## FABP4 – Fatty acid-binding protein, adipocyte in Bos taurus

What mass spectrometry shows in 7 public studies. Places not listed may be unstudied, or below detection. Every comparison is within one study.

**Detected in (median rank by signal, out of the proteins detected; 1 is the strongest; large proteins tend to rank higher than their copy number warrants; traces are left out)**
* foodcrust — rank 21 of 230 (1 study)
* Brie cheese (microbial community with Bos taurus) — rank 96 of 1400 (1 study)
* rumen wall — rank 130 of 560 (1 study)
* long bone — rank 56 of 90 (1 study)
* myoblasts — rank 660 of 4800 (1 study)
* submandibular gland — rank 770 of 3100 (1 study)
* rumen epithelium — rank 880 of 3000 (1 study)

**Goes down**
* conventional differentiation medium vs undifferentiated myoblasts in myoblast medium, in primary bovine myoblast lines derived from skeletal muscle and expanded in culture: 1.5× (n=2)